## CD630_24590 Glucokinase, ROK family in Clostridioides difficile

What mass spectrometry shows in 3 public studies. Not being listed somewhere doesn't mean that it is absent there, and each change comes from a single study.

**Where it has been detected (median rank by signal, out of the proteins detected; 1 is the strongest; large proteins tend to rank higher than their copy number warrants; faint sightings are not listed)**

- cultured cells [#540 of 1600 (3 studies, 520 to 1100)]
- cultured cells (Clostridioides difficile with Agathobacter rectalis) [#780 of 1700 (1 study)]

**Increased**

- co-culture with Agathobacter rectalis vs mono-culture, in Clostridioides difficile 630 grown anaerobically in mGAM medium: 1.7x (n=4)